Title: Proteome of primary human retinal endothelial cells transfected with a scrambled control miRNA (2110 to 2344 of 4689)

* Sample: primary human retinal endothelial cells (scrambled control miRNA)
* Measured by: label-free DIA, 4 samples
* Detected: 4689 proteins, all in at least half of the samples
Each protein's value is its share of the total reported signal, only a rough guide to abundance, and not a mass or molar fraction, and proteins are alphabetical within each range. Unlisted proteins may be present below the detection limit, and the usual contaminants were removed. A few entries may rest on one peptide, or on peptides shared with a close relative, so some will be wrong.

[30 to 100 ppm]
AAAS [Q9NRG9]; AARSD1 [Q9BTE6]; ABCD3 [P28288]; ACAA1 [P09110]; ADAM15 [Q13444]; AFAP1L1 [Q8TED9]; ALDH1B1 [P30837]; ALG2 [Q9H553]; AP1G1 [O43747]; ARFGAP1 [Q8N6T3]; ARFGEF2 [Q9Y6D5]; ARHGAP24 [Q8N264]; ARHGAP31 [Q2M1Z3]; ARL6IP4 [Q66PJ3]; ATG7 [O95352]; ATP5PD [O75947]; BAG6 [P46379]; BCL7C [Q8WUZ0]; BICD2 [Q8TD16]; BOLA2 [Q9H3K6]; CAV2 [P51636]; CCDC22 [O60826]; CD276 [Q5ZPR3]; CDC42BPA [Q5VT25]; CDH2 [P19022]; CDIPT [O14735]; CDK7 [P50613].
CERS2 [Q96G23]; CHMP2A [O43633]; CHMP3 [Q9Y3E7]; COIL [P38432]; CPSF3 [Q9UKF6]; CRK [P46108]; CSNK1A1 [P48729]; CSTF1 [Q05048]; CTTNBP2NL [Q9P2B4]; CZIB [Q9NWV4]; DCUN1D5 [Q9BTE7]; DCXR [Q7Z4W1]; DENR [O43583]; DHX38 [Q92620]; DIDO1 [Q9BTC0]; DNAAF5 [Q86Y56]; DNAJC8 [O75937]; DNMBP [Q6XZF7]; DNMT1 [P26358]; DNPH1 [O43598]; DOCK10 [Q96BY6]; DYNLT1 [P63172]; EARS2 [Q5JPH6]; ECSCR [Q19T08]; EIF1AY [O14602]; EIF2D [P41214]; ELAC2 [Q9BQ52].
ELMO1 [Q92556]; ELMO2 [Q96JJ3]; ELOVL5 [Q9NYP7]; EMC4 [Q5J8M3]; EPHB2 [P29323]; ERG [P11308]; ETHE1 [O95571]; EWSR1 [Q01844]; EXOC6B [Q9Y2D4]; EXOSC8 [Q96B26]; EXOSC9 [Q06265]; FLT1 [P17948]; FNBP1L [Q5T0N5]; FNDC3A [Q9Y2H6]; FRYL [O94915]; FUBP3 [Q96I24]; GABPA [Q06546]; GET4 [Q7L5D6]; GIGYF2 [Q6Y7W6]; GLO1 [Q04760]; GNB1L [Q9BYB4]; GOSR2 [O14653]; GPAA1 [O43292]; GTF2F1 [P35269]; GYS1 [P13807]; HBS1L [Q9Y450]; HEATR3 [Q7Z4Q2].
HECTD1 [Q9ULT8]; HOOK3 [Q86VS8]; IARS2 [Q9NSE4]; IDH3B [O43837]; IDH3G [P51553]; INPP1 [P49441]; IWS1 [Q96ST2]; KGD4 [P82909]; KYAT3 [Q6YP21]; L3HYPDH [Q96EM0]; LANCL1 [O43813]; LOX [P28300]; LRRFIP1 [Q32MZ4]; LSG1 [Q9H089]; LSM6 [P62312]; LTBP1 [Q14766]; MAK16 [Q9BXY0]; MAP2K1 [Q02750]; MAP4K2 [Q12851]; MAP4K5 [Q9Y4K4]; MAPK9 [P45984]; ME1 [P48163]; METAP2 [P50579]; MGAT1 [P26572]; MICU2 [Q8IYU8]; MMS19 [Q96T76]; MOB4 [Q9Y3A3].
MOV10 [Q9HCE1]; MRPL20 [Q9BYC9]; MRPL47 [Q9HD33]; MRPL9 [Q9BYD2]; MRPS16 [Q9Y3D3]; MRPS2 [Q9Y399]; MRPS22 [P82650]; MRPS26 [Q9BYN8]; MRPS35 [P82673]; MRPS7 [Q9Y2R9]; MTIF2 [P46199]; MYO1B [O43795]; MYO1D [O94832]; NADSYN1 [Q6IA69]; NCBP2 [P52298]; NCBP3 [Q53F19]; NDUFA12 [Q9UI09]; NEK7 [Q8TDX7]; NFKB1 [P19838]; NOC4L [Q9BVI4]; NOP16 [Q9Y3C1]; NQO1 [P15559]; NTPCR [Q9BSD7]; NUDT19 [A8MXV4]; NUFIP2 [Q7Z417]; NUP160 [Q12769]; NUP37 [Q8NFH4].
OCIAD1 [Q9NX40]; OGFR [Q9NZT2]; PBXIP1 [Q96AQ6]; PCMT1 [P22061]; PCYT2 [Q99447]; PDXDC1 [Q6P996]; PEDS1 [A5PLL7]; PFN2 [P35080]; PGM1 [P36871]; PHF5A [Q7RTV0]; PIEZO1 [Q92508]; PLBD2 [Q8NHP8]; PLXNA2 [O75051]; PNPLA6 [Q8IY17]; POFUT2 [Q9Y2G5]; POLR2E [P19388]; PPFIA1 [Q13136]; PPIE [Q9UNP9]; PPP1R10 [Q96QC0]; PRKD2 [Q9BZL6]; PRKRA [O75569]; PRPF6 [O94906]; PSME3IP1 [Q9GZU8]; PTGES2 [Q9H7Z7]; PUM1 [Q14671]; PVR [P15151]; PWP2 [Q15269].
PYGL [P06737]; PYM1 [Q9BRP8]; RAB13 [P51153]; RAB3GAP2 [Q9H2M9]; RABGGTA [Q92696]; RANBP3 [Q9H6Z4]; RBFOX2 [O43251]; RBM28 [Q9NW13]; RFC4 [P35249]; RFC5 [P40937]; RHOT1 [Q8IXI2]; RIPOR1 [Q6ZS17]; RP2 [O75695]; RPAP3 [Q9H6T3]; RRAGA [Q7L523]; SEC14L1 [Q92503]; SEPTIN8 [Q92599]; SF3A2 [Q15428]; SF3B6 [Q9Y3B4]; SHANK3 [Q9BYB0]; SLC25A4 [P12235]; SLC35B2 [Q8TB61]; SLC4A1AP [Q9BWU0]; SMAD3 [P84022]; SMAP [O00193]; SMS [P52788]; SPAG9 [O60271].
STX3 [Q13277]; STX5 [Q13190]; SUCLG2 [Q96I99]; SUPT6H [Q7KZ85]; TAOK1 [Q7L7X3]; TAX1BP3 [O14907]; TBCE [Q15813]; TBL1XR1 [Q9BZK7]; TCIRG1 [Q13488]; TCOF1 [Q13428]; TFAM [Q00059]; TFG [Q92734]; TFPI [P10646]; THOC2 [Q8NI27]; TINAGL1 [Q9GZM7]; TMOD3 [Q9NYL9]; TNFAIP8L3 [Q5GJ75]; TNFSF4 [P23510]; TPP1 [O14773]; TRAM1 [Q15629]; TRIM21 [P19474]; TRIR [Q9BQ61]; TSPAN9 [O75954]; TTC9C [Q8N5M4]; TXLNA [P40222]; UBAP2 [Q5T6F2]; UBE2D3/UBE2D2 [P61077].
UBE2O [Q9C0C9]; UBFD1 [O14562]; UBQLN1 [Q9UMX0]; UBTF [P17480]; UPF2 [Q9HAU5]; UQCR10 [Q9UDW1]; UROD [P06132]; USP48 [Q86UV5]; UTP15 [Q8TED0]; UTP4 [Q969X6]; VIPAS39 [Q9H9C1]; VPS18 [Q9P253]; WASH3P/WASH2P [C4AMC7]; WDR18 [Q9BV38]; WDR5 [P61964]; XPO5 [Q9HAV4]; XPO7 [Q9UIA9]; YME1L1 [Q96TA2]; ZC3H7B [Q9UGR2].